# Homo sapiens EDAR – Tumor necrosis factor receptor superfamily member EDAR

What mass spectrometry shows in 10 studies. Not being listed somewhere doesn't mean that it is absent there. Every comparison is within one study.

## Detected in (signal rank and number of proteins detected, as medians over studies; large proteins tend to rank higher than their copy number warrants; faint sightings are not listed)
SW480 cells; rank 4300 of 7700 (4 studies, 3500 to 5400)

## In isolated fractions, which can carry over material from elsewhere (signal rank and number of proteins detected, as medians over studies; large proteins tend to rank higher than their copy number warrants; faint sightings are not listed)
HaCaT cells, cell surface; rank 260 of 1100 (1 study)

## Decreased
human NCI-H1944 lung adenocarcinoma cells; IFN-γ (24 h) vs no IFN-γ, both with negative control siRNA: 1.3x (n=3)
human NCI-H1944 lung adenocarcinoma cells; IFN-γ (48 h) vs no IFN-γ, both with negative control siRNA: 1.3x (n=3)

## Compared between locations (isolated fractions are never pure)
human SW480 colorectal cancer cells; small extracellular vesicles vs cell lysate: quantified only in SW480 sEV (n=3)
human SW480 colorectal cancer cells; large extracellular vesicles vs cell lysate: quantified only in SW480 lEV (n=3)

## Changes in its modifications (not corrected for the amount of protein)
S234 phosphorylation (Q9UNE0): human SW-480 colorectal adenocarcinoma cells; LB-100 (4 µM, 12 h) vs untreated: 1.6x higher (n=4)
S274 phosphorylation (Q9UNE0): human SW-480 colorectal adenocarcinoma cells; LB-100 (4 µM, 12 h) vs untreated: 2.3x lower (n=4)
S283 phosphorylation (Q9UNE0): human SW-480 colorectal adenocarcinoma cells; LB-100 (4 µM, 12 h) vs untreated: 2.9x lower (n=4)
S286 phosphorylation (Q9UNE0): human HaCaT cells; 10% serum (10 min) vs untreated: 5.9x lower (n=4)
S286 phosphorylation (Q9UNE0): human OVCAR5 ovarian cancer cells; cisplatin for 24 h vs untreated, V5 control cells: 2.1x higher (n=4)
S286 phosphorylation (Q9UNE0): human SW-480 colorectal adenocarcinoma cells; LB-100 (4 µM, 12 h) vs untreated: 2.7x lower (n=4)
T261 phosphorylation (Q9UNE0): human SW-480 colorectal adenocarcinoma cells; LB-100 (4 µM, 12 h) vs untreated: 2.8x lower (n=4)